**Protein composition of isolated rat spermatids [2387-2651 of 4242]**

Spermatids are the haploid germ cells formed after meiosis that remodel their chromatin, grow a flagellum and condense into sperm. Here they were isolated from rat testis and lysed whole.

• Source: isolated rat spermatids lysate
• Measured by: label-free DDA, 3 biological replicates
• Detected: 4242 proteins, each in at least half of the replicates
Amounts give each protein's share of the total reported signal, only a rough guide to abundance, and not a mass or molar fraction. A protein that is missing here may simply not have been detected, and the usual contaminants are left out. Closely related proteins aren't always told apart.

2387. Tssk1b (non-specific serine/threonine protein kinase) [Q6V9Y2] | 20 ppm
2388. Snx12 (Sorting nexin 12) [A0A096MKE2] | 20 ppm
2389. Ythdc2 (YTH domain-containing 2) [D3ZIV8] | 20 ppm
2390. Pex16 (Peroxisomal biogenesis factor 16) [A0A0G2JWT6] | 20 ppm
2391. Nedd1 (Neural precursor cell-expressed, developmentally down-regulated 1) [D3ZAH3] | 20 ppm
2392. Nelfcd (Negative elongation factor complex member C/D) [M0RAI9] | 20 ppm
2393. Acsf2 (Medium-chain acyl-CoA ligase ACSF2, mitochondrial) [Q499N5] | 20 ppm
2394. Trappc1 (Trafficking protein particle complex subunit 1) [Q2KMM2] | 20 ppm
2395. Lsm3 (LSM3 homolog, U6 small nuclear RNA and mRNA degradation-associated) [D4A7U6] | 20 ppm
2396. Hnrnpll (Heterogeneous nuclear ribonucleoprotein L-like) [D4A3E1] | 20 ppm
2397. Mlh1 (DNA mismatch repair protein Mlh1) [A0A0G2K2L0] | 20 ppm
2398. Nphp1 (Nphp1 protein) [B5DEX2] | 20 ppm
2399. Gtf2f1 (General transcription factor IIF subunit 1) [Q6AY96] | 20 ppm
2400. Selenov (Selenoprotein V) [A0A096MJQ2] | 20 ppm
2401. Cat (Catalase) [P04762] | 19 ppm
2402. Polr1a (DNA-directed RNA polymerase subunit) [G3V7B7] | 19 ppm
2403. Spa17 (Sperm surface protein Sp17) [Q9Z1K2] | 19 ppm
2404. Tmx2 (Thioredoxin-related transmembrane protein 2) [Q5XIK2] | 19 ppm
2405. Dpep1 (Dipeptidase 1) [P31430] | 19 ppm
2406. Ulk4 (Unc-51-like kinase 4) [M0R685] | 19 ppm
2407. Arfgef2 (Brefeldin A-inhibited guanine nucleotide-exchange protein 2) [Q7TSU1] | 19 ppm
2408. Gstk1 (Glutathione S-transferase kappa) [B6DYQ0] | 19 ppm
2409. Dnajc10 (DnaJ homolog subfamily C member 10) [Q498R3] | 19 ppm
2410. Bbs9 (Bardet-Biedl syndrome 9) [A0A1B0GWV7] | 19 ppm
2411. Hmox1 (Heme oxygenase 1) [P06762] | 19 ppm
2412. Mccc2 (Methylcrotonoyl-CoA carboxylase beta chain, mitochondrial) [Q5XIT9] | 19 ppm
2413. Ddx23 (Ddx23 protein) [B5DFJ3] | 19 ppm
2414. Vps53 (VPS53 GARP complex subunit) [B4F763] | 19 ppm
2415. Dctn5 (Dynactin subunit 5) [G3V8C0] | 19 ppm
2416. Npm3 (Nucleophosmin/nucleoplasmin, 3) [D3ZYK9] | 19 ppm
2417. Rsbn1 (Round spermatid basic protein 1) [D4A1U7] | 19 ppm
2418. Ctu2 (Cytoplasmic tRNA 2-thiolation protein 2) [A0A0G2JUT8] | 19 ppm
2419. Pds5a (Sister chromatid cohesion protein PDS5 homolog A) [A4L9P7] | 19 ppm
2420. Acox1 (Peroxisomal acyl-coenzyme A oxidase 1) [P07872] | 19 ppm
2421. Pi4k2a (Phosphatidylinositol 4-kinase type 2-alpha) [Q99M64] | 19 ppm
2422. Mrpl15 (Mitochondrial ribosomal protein L15) [A0A0G2K9B4] | 19 ppm
2423. LOC100910852 (Uncharacterized LOC100910852) [D3ZRJ5] | 19 ppm
2424. Fkbp6 (Inactive peptidyl-prolyl cis-trans isomerase FKBP6) [D3ZQF4] | 19 ppm
2425. Atp5if1 (ATPase inhibitor, mitochondrial) [Q03344] | 19 ppm
2426. Dhtkd1 (2-oxoadipate dehydrogenase complex component E1) [Q4KLP0] | 19 ppm
2427. Aldh1l1 (Cytosolic 10-formyltetrahydrofolate dehydrogenase) [P28037] | 19 ppm
2428. Nxn (Nucleoredoxin) [D4A0M2] | 19 ppm
2429. Dnajb6 (DnaJ homolog subfamily B member 6) [Q6AYU3] | 19 ppm
2430. Phactr4 (Phosphatase and actin regulator) [M0R7T1] | 19 ppm
2431. Rps28 (Small ribosomal subunit protein eS28) [P62859] | 19 ppm
2432. Trmt1 (tRNA (guanine(26)-N(2))-dimethyltransferase) [A0A140UHW6] | 19 ppm
2433. Scpep1 (Retinoid-inducible serine carboxypeptidase) [Q920A6] | 19 ppm
2434. Srsf11 (Serine and arginine-rich-splicing factor 11) [A0A0G2QC38] | 19 ppm
2435. Tubgcp2 (Gamma-tubulin complex component) [B2RYP8] | 19 ppm
2436. LOC100911130 (Mitochondrial import inner membrane translocase subunit TIM17) [D4ACA5] | 19 ppm
2437. Hook2 (Hook microtubule-tethering protein 2) [E9PTX3] | 19 ppm
2438. Casp7 (Caspase 7) [O88550] | 18 ppm
2439. Actl6a (Actin-like 6A) [Q4KM87] | 18 ppm
2440. Tapt1 (Transmembrane anterior posterior transformation 1) [D4A533] | 18 ppm
2441. Bbs7 (Bardet-Biedl syndrome 7 protein homolog) [Q66H90] | 18 ppm
2442. Glrx5 (Glutaredoxin 5) [D4ADD7] | 18 ppm
2443. Snf8 (Vacuolar-sorting protein SNF8) [Q5RK19] | 18 ppm
2444. Msh6 (MutS homolog 6) [D4A0U9] | 18 ppm
2445. Tcea2 (Transcription elongation factor A protein 2) [Q63799] | 18 ppm
2446. Fip1l1 (Pre-mRNA 3'-end-processing factor FIP1) [A0A0G2K376] | 18 ppm
2447. Cald1 (Caldesmon 1, isoform CRA_b) [G3V9E3] | 18 ppm
2448. Yes1 (Tyrosine-protein kinase) [A0A0G2K2V7] | 18 ppm
2449. Rogdi (Protein rogdi homolog) [Q4V7D2] | 18 ppm
2450. Fbxo6 (F-box only protein 6) [Q923V4] | 18 ppm
2451. Senp3 (SUMO/sentrin specific peptidase 3) [G3V7S5] | 18 ppm
2452. Atp6v0c (V-type proton ATPase 16 kDa proteolipid subunit c) [P63081] | 18 ppm
2453. Ndufs8 (NADH dehydrogenase (Ubiquinone) Fe-S protein 8 (Predicted), isoform CRA_a) [B0BNE6] | 18 ppm
2454. Atp5f1e (ATP synthase F(1) complex subunit epsilon, mitochondrial) [P29418] | 18 ppm
2455. Slc25a17 (Slc25a17 protein) [B2GUY8] | 18 ppm
2456. Adad2 (Adenosine deaminase domain-containing 2) [F1M8B2] | 18 ppm
2457. Kcmf1 (LOC684322 protein) [B2RZ97] | 18 ppm
2458. Wdr11 (WD repeat domain 11) [D3Z9L5] | 18 ppm
2459. Iqub (IQ motif and ubiquitin-like domain-containing protein) [Q45GW3] | 18 ppm
2460. Yap1 (Transcriptional coactivator YAP1) [A0A0G2K0Y6] | 18 ppm
2461. Ptpmt1 (Phosphatidylglycerophosphatase and protein-tyrosine phosphatase 1) [P0C089] | 18 ppm
2462. Jup (Junction plakoglobin) [Q6P0K8] | 18 ppm
2463. Fbl (rRNA 2'-O-methyltransferase fibrillarin) [P22509] | 18 ppm
2464. Lsm14b (LSM family member 14B) [A0A0G2JZY0] | 18 ppm
2465. Dazl (Deleted in azoospermia-like) [A0A0G2JYV3] | 18 ppm
2466. Zfr (Zinc finger RNA-binding protein) [A0A0H2UHJ5] | 18 ppm
2467. Mob4 (MOB-like protein phocein) [Q9QYW3] | 18 ppm
2468. S100a11 (Protein S100-A11) [Q6B345] | 18 ppm
2469. Zc3h11a (Putative uncharacterized protein) [Q0ZFS5] | 18 ppm
2470. Pgm2 (Pgm2 protein) [F7FLB2] | 18 ppm
2471. Nup85 (Nuclear pore complex protein Nup85) [Q4QQS8] | 18 ppm
2472. Cd63 (Tetraspanin) [A0A0G2K0T2] | 18 ppm
2473. RGD1309995 (WASH complex subunit 4) [D4A7I6] | 18 ppm
2474. Tubb2a (Tubulin beta-2A chain) [P85108] | 18 ppm
2475. Insl6 (Insulin-like peptide INSL6) [Q9WV41] | 18 ppm
2476. Elp3 (Elongator complex protein 3) [D4ACM1] | 18 ppm
2477. Rbbp4 (RB-binding protein 4, chromatin-remodeling factor) [B5DFB2] | 18 ppm
2478. Rabl2a (RAB, member of RAS oncogene family-like 2A) [A0A0G2QC52] | 18 ppm
2479. Tmem30a (Cell cycle control protein 50A) [A0A0G2JXG3] | 18 ppm
2480. Zfp609 (Zinc finger protein 609) [D4ACN4] | 18 ppm
2481. Cand2 (Cullin-associated NEDD8-dissociated protein 2) [D4AAI5] | 17 ppm
2482. Rpa1 (Replication protein A1) [A0A0G2KAT3] | 17 ppm
2483. Arsb (Arylsulfatase B) [P50430] | 17 ppm
2484. Adam6 (A disintegrin and metallopeptidase domain 6) [G3V9N4] | 17 ppm
2485. Rap1gds1 (RAP1, GTP-GDP dissociation stimulator 1 (Predicted), isoform CRA_a) [A0A0G2K1D2] | 17 ppm
2486. Gigyf2 (GRB10-interacting GYF protein 2) [A0A096MKC0] | 17 ppm
2487. Cmss1 (Protein CMSS1) [A0A0H2UHT9] | 17 ppm
2488. Acss1 (Acetyl-coenzyme A synthetase) [D3ZZN3] | 17 ppm
2489. P3h1 (Leprecan 1, isoform CRA_c) [A0A0G2K199] | 17 ppm
2490. Uggt2 (Uncharacterized protein) [A0A0G2JYD3] | 17 ppm
2491. Prdx3 (Peroxiredoxin 3) [G3V7I0] | 17 ppm
2492. Rtcd1 (RNA terminal phosphate cyclase domain 1) [Q68FS8] | 17 ppm
2493. Dnajc8 (DnaJ homolog subfamily C member 8) [A0A0G2K751] | 17 ppm
2494. Rint1 (RAD50 interactor 1) [D4A4T6] | 17 ppm
2495. Nemf (Uncharacterized protein) [A0A0G2K9F2] | 17 ppm
2496. Dnaaf9 (Dynein axonemal assembly factor 9) [D3ZVN5] | 17 ppm
2497. Usp25 (Ubiquitin specific protease 25 (Predicted)) [D4ACD3] | 17 ppm
2498. Mtor (Serine/threonine-protein kinase mTOR) [A0A0G2JX74] | 17 ppm
2499. Arpc1a (Actin-related protein 2/3 complex subunit 1A) [Q99PD4] | 17 ppm
2500. Slc25a30 (Kidney mitochondrial carrier protein 1) [F1LR53] | 17 ppm
2501. Coa3 (Cytochrome C oxidase assembly factor 3) [D3Z9I1] | 17 ppm
2502. Wapl (WAPL cohesin release factor) [D4ADT3] | 17 ppm
2503. Fam166a (Protein FAM166A) [F166A_RAT] | 17 ppm
2504. Q66H24 (Uncharacterized protein C9orf40 homolog) | 17 ppm
2505. Galm (Galactose mutarotase) [Q66HG4] | 17 ppm
2506. Eif4e (Eukaryotic translation initiation factor 4E) [P63074] | 17 ppm
2507. Smap1 (Small ArfGAP 1) [M0RC57] | 17 ppm
2508. Pik3r4 (Pik3r4 protein) [B5DFA2] | 17 ppm
2509. Dr1 (Protein Dr1) [Q5XI68] | 17 ppm
2510. Tex2 (Testis expressed gene 2) [G3V9L1] | 17 ppm
2511. Hars2 (Histidyl-tRNA synthetase 2) [F1M9C9] | 17 ppm
2512. Ropn1 (Ropporin-1) [Q4KLL5] | 17 ppm
2513. Slc25a10 (Mitochondrial dicarboxylate carrier) [O89035] | 17 ppm
2514. Rab24 (Max dimerization protein 3) [A0A096MKB0] | 17 ppm
2515. Lman2l (Lectin, mannose-binding 2-like) [F7F3Z1] | 17 ppm
2516. Tecr (Neuroprotective protein 13) [B3SVE9] | 17 ppm
2517. Lyzl6 (Lysozyme) [A0A077S6M4] | 17 ppm
2518. Ctnnd1 (Catenin (Cadherin associated protein), delta 1 (Predicted), isoform CRA_a) [D3ZZZ9] | 17 ppm
2519. Kri1 (Uncharacterized protein) [A0A0G2JXS2] | 17 ppm
2520. Zbed5 (Zinc finger BED-type containing 5) [D3ZTR5] | 17 ppm
2521. Ptk7 (Protein tyrosine kinase 7) [D3ZHG3] | 17 ppm
2522. Fam188a (Family with sequence similarity 188, member A) [D3Z916] | 17 ppm
2523. Sycp2 (Synaptonemal complex protein 2) [O70608] | 17 ppm
2524. Mad1l1 (MAD1 mitotic arrest deficient-like 1) [D3ZIV3] | 17 ppm
2525. Sgpl1 (Sphingosine-1-phosphate lyase 1) [Q8CHN6] | 17 ppm
2526. Mccc1 (Methylcrotonoyl-CoA carboxylase subunit alpha, mitochondrial) [F1LP30] | 17 ppm
2527. Mta3 (Metastasis-associated 1 family, member 3) [A0A0G2JTK6] | 16 ppm
2528. Tpd52 (Tumor protein D52) [A0A0G2K865] | 16 ppm
2529. Mri1 (Methylthioribose-1-phosphate isomerase) [Q5HZE4] | 16 ppm
2530. Sart1 (U4/U6.U5 tri-snRNP-associated protein 1) [Q5XIW8] | 16 ppm
2531. Rasl2-9 (GTP-binding nuclear protein Ran, testis-specific isoform) [Q8K586] | 16 ppm
2532. Ric8a (Resistance to inhibitors of cholinesterase 8A-like protein) [A0A1L1WKK3] | 16 ppm
2533. Osbpl1a (Oxysterol-binding protein) [A0A0G2K327] | 16 ppm
2534. Pdha1l1 (Pyruvate dehydrogenase E1 component subunit alpha) [A0A0G2JW90] | 16 ppm
2535. Supv3l1 (ATP-dependent RNA helicase SUPV3L1, mitochondrial) [A0A0G2K9R3] | 16 ppm
2536. Cst3 (Cystatin-C) [P14841] | 16 ppm
2537. Pfkfb2 (6-phosphofructo-2-kinase/fructose-2,6-bisphosphatase 2) [Q9JJH5] | 16 ppm
2538. Hscb (HscB mitochondrial iron-sulfur cluster co-chaperone) [D3ZME7] | 16 ppm
2539. Stk11 (Serine/threonine-protein kinase STK11) [D4AE59] | 16 ppm
2540. Mut (Methylmalonyl CoA mutase) [D3ZKG1] | 16 ppm
2541. Ndrg1 (Protein NDRG1) [Q6JE36] | 16 ppm
2542. Wdr7 (WD repeat-containing protein 7) [Q9ERH3] | 16 ppm
2543. Abcb7 (ATP-binding cassette sub-family B member 7, mitochondrial) [A0A0G2K866] | 16 ppm
2544. Rsu1 (Ras suppressor protein 1) [D4A8F2] | 16 ppm
2545. Ppfia1 (PTPRF-interacting protein alpha 1) [A0A0G2K3L9] | 16 ppm
2546. Myo9b (Unconventional myosin-IXb) [A0A0G2JYG5] | 16 ppm
2547. Esyt2 (Extended synaptotagmin 2) [D3ZJ32] | 16 ppm
2548. Vamp8 (Vesicle-associated membrane protein 8) [F1LNT8] | 16 ppm
2549. Strn4 (Striatin 4) [A0A0G2JX43] | 16 ppm
2550. Dnajc21 (DnaJ heat shock protein family (Hsp40) member C21) [A0A0G2QC19] | 16 ppm
2551. Psmd10 (26S proteasome non-ATPase regulatory subunit 10) [Q9Z2X3] | 16 ppm
2552. Iqcd (IQ domain-containing protein D) [IQCD_RAT] | 16 ppm
2553. Nif3l1 (NIF3-like protein 1) [Q4V7D6] | 16 ppm
2554. Gna13 (Guanine nucleotide-binding protein subunit alpha-13) [Q6Q7Y5] | 16 ppm
2555. Myo1c (Unconventional myosin-Ic) [Q63355] | 16 ppm
2556. Zbbx (Zinc finger, B-box domain-containing) [A0A0G2K3P2] | 16 ppm
2557. Slc27a3 (Solute carrier family 27 (Fatty acid transporter), member 3 (Predicted)) [D3ZJA9] | 16 ppm
2558. Tpm4 (Tropomyosin alpha-4 chain) [P09495] | 16 ppm
2559. Gorasp1 (Golgi reassembly-stacking protein 1) [A0A0G2JWJ7] | 16 ppm
2560. Cep192 (Uncharacterized protein) [D4A3X0] | 16 ppm
2561. Bpi (Bactericidal permeability-increasing protein) [Q6AXU0] | 16 ppm
2562. Prss45 (Inactive serine protease 45) [Q6IE62] | 16 ppm
2563. Nfatc2ip (NFATC2-interacting protein) [Q6AYG7] | 16 ppm
2564. Rps20l1 (Small ribosomal subunit protein uS10) [A0A0G2K6L6] | 16 ppm
2565. Rps21 (40S ribosomal protein S21) [A0A0G2JXC3] | 16 ppm
2566. Sun1 (Sad1 and UNC84 domain-containing 1) [A0A0G2K016] | 16 ppm
2567. Clptm1 (Cleft lip and palate associated transmembrane protein 1) [B2RYF6] | 15 ppm
2568. Adam30 (ADAM metallopeptidase domain 30) [D3ZIP6] | 15 ppm
2569. Nt5dc2 (5'-nucleotidase domain-containing protein 2) [Q6Q0N3] | 15 ppm
2570. Anapc4 (Anaphase promoting complex subunit 4, isoform CRA_a) [D3ZUB7] | 15 ppm
2571. Tnpo3 (Transportin 3) [D4AAM0] | 15 ppm
2572. Zmynd15 (Zinc finger, MYND domain containing 15 (Predicted), isoform CRA_a) [D4A1E1] | 15 ppm
2573. Edc3 (Enhancer of mRNA-decapping 3) [F1M7Z1] | 15 ppm
2574. Rps15 (Small ribosomal subunit protein uS19) [P62845] | 15 ppm
2575. Anxa4 (Annexin A4) [P55260] | 15 ppm
2576. Clic1 (Chloride intracellular channel protein 1) [Q6MG61] | 15 ppm
2577. Tusc3 (Tumor suppressor candidate 3) [Q6AY49] | 15 ppm
2578. Pdpr (Pyruvate dehydrogenase phosphatase regulatory subunit) [D3ZXA6] | 15 ppm
2579. Gnao1 (Guanine nucleotide-binding protein G(o) subunit alpha) [P59215] | 15 ppm
2580. Taf8 (RCG43696, isoform CRA_b) [D3ZY89] | 15 ppm
2581. Ctsc (Dipeptidyl peptidase 1) [P80067] | 15 ppm
2582. Gsn (Gelsolin) [Q68FP1] | 15 ppm
2583. Ndrg3 (Protein NDRG3) [Q6AYR2] | 15 ppm
2584. Msh2 (DNA mismatch repair protein) [B1WBQ7] | 15 ppm
2585. Ece1 (Endothelin-converting enzyme 1) [P42893] | 15 ppm
2586. Map2k4 (Mitogen-activated protein kinase kinase 4) [F1LP57] | 15 ppm
2587. Mov10l1 (Mov10 RISC complex RNA helicase-like 1) [D3ZH42] | 15 ppm
2588. Exoc5 (Exocyst complex component 5) [P97878] | 15 ppm
2589. Fam98a (Protein FAM98A) [Q5FWT1] | 15 ppm
2590. Fsip1 (Fibrous sheath-interacting protein 1) [Q66H16] | 15 ppm
2591. Cast (Calpastatin) [A0A0G2JSY2] | 15 ppm
2592. Cpsf1 (Cleavage and polyadenylation-specific factor 1) [B5DEL2] | 15 ppm
2593. Khdrbs3 (KH domain-containing, RNA-binding, signal transduction-associated protein 3) [F1LMN8] | 15 ppm
2594. Gla (Galactosidase, alpha) [D3ZJF9] | 15 ppm
2595. Tdrd9 (ATP-dependent RNA helicase TDRD9) [Q3MHU3] | 15 ppm
2596. Fndc3a (Fibronectin type III domain containing 3a (Predicted), isoform CRA_a) [D3ZEA0] | 15 ppm
2597. Gnpnat1 (Glucosamine-phosphate N-acetyltransferase 1) [B1H249] | 15 ppm
2598. Fermt2 (Fermitin family member 2) [A0A0G2JWC7] | 15 ppm
2599. Mmp14 (Matrix metalloproteinase-14) [Q10739] | 15 ppm
2600. Rab12 (Ras-related protein Rab-12) [P35284] | 15 ppm
2601. Rragc (Ras-related GTP binding C) [Q0D2L6] | 15 ppm
2602. Tfg (RCG52996, isoform CRA_a) [Q6AYR1] | 15 ppm
2603. Luzp1 (Leucine zipper protein 1) [A0A0G2K101] | 15 ppm
2604. Znrf4 (Zinc and ring finger 4) [Q4V7C2] | 15 ppm
2605. Myof (Myoferlin) [A0A0G2K695] | 15 ppm
2606. Paip1 (Poly(A)-binding protein-interacting protein 1) [D3ZZF8] | 15 ppm
2607. Top2b (DNA topoisomerase 2) [Q14TE9] | 15 ppm
2608. Atad3 (ATPase family AAA domain-containing protein 3) [ATAD3_RAT] | 15 ppm
2609. Srp19 (Signal recognition particle 19) [B2RZ66] | 15 ppm
2610. Son (Son DNA-binding protein) [F1MAQ7] | 15 ppm
2611. Dhrs13 (Dehydrogenase/reductase 13) [D3ZBC7] | 15 ppm
2612. Rab8b (RAB8B, member RAS oncogene family) [B0BMV5] | 15 ppm
2613. Polr2b (DNA-directed RNA polymerase subunit beta) [G3V8Y5] | 15 ppm
2614. Lrrc6 (Leucine-rich repeat-containing 6) [D4ACP1] | 15 ppm
2615. Cpsf2 (Cleavage and polyadenylation specific factor 2 (Predicted)) [D3Z9E6] | 15 ppm
2616. Tlk2 (Tousled-like kinase 2) [F1LPP2] | 15 ppm
2617. Eif4g1 (Eukaryotic translation initiation factor 4 gamma, 1) [D4AD15] | 15 ppm
2618. Tbc1d17 (TBC1 domain family, member 17) [B1H264] | 14 ppm
2619. Rps12 (40S ribosomal protein S12) [Q6PDW1] | 14 ppm
2620. Pcca (Propionyl-CoA carboxylase alpha chain, mitochondrial) [A0A0G2K401] | 14 ppm
2621. Cep104 (Centrosomal protein of 104 kDa) [A0A1P0QEF5] | 14 ppm
2622. Emc8 (ER membrane protein complex subunit 8) [Q5FVL2] | 14 ppm
2623. Tacc3 (Transforming, acidic coiled-coil-containing protein 3) [D3Z962] | 14 ppm
2624. Dock7 (Dedicator of cytokinesis 7) [A0A0G2K3H2] | 14 ppm
2625. Nop56 (NOP56 ribonucleoprotein) [Q4KLK7] | 14 ppm
2626. Man2b1 (Alpha-mannosidase) [Q6P762] | 14 ppm
2627. Lcp1 (Lymphocyte cytosolic protein 1) [A0A0G2K014] | 14 ppm
2628. Agpat4 (1-acyl-sn-glycerol-3-phosphate acyltransferase delta) [Q924S1] | 14 ppm
2629. Rbm39 (RNA binding motif protein 39) [Q5BJP4] | 14 ppm
2630. Rfc3 (Replication factor C (Activator 1) 3) [Q5M830] | 14 ppm
2631. Meig1 (Meiosis/spermiogenesis-associated 1) [A0A0G2JV95] | 14 ppm
2632. Ppih (Peptidyl-prolyl cis-trans isomerase) [D4A5R0] | 14 ppm
2633. Foxk1 (Forkhead box K1) [D3ZU55] | 14 ppm
2634. Meioc (Meiosis-specific with coiled-coil domain) [D4A1P7] | 14 ppm
2635. Cdca8 (Borealin) [Q6AXW0] | 14 ppm
2636. Hexb (Beta-hexosaminidase subunit beta) [Q6AXR4] | 14 ppm
2637. Larp7 (La-related protein 7) [Q5XI01] | 14 ppm
2638. Cbx1 (Chromobox 1) [D4A3T3] | 14 ppm
2639. Ndor1 (NADPH-dependent diflavin oxidoreductase 1) [D4ABT4] | 14 ppm
2640. Idh3g (Isocitrate dehydrogenase) [Q5XIJ3] | 14 ppm
2641. Ddx59 (DEAD (Asp-Glu-Ala-Asp) box polypeptide 59) [D4A2T7] | 14 ppm
2642. Cdc23 (CDC23 (Cell division cycle 23, yeast, homolog), isoform CRA_b) [F1LRQ6] | 14 ppm
2643. Efhd2 (EF-hand domain-containing protein D2) [Q4FZY0] | 14 ppm
2644. Snrpb2 (RCG27500, isoform CRA_c) [B5DEQ4] | 14 ppm
2645. Cpped1 (Serine/threonine-protein phosphatase CPPED1) [Q66H71] | 14 ppm
2646. Jagn1 (Protein jagunal homolog 1) [Q4KM64] | 14 ppm
2647. Vsig1 (V-set and immunoglobulin domain-containing protein 1) [A0A0G2K4G7] | 14 ppm
2648. Hectd4 (HECT domain E3 ubiquitin protein ligase 4) [F1LZX5] | 14 ppm
2649. Septin12 (Septin-12) [Q4V8G5] | 14 ppm
2650. Baiap2 (BAR/IMD domain-containing adapter protein 2) [Q6GMN2] | 14 ppm
2651. Vps26b (Similar to Vacuolar protein sorting 26 homolog (VPS26 protein homolog), isoform CRA_a) [B1WBS4] | 14 ppm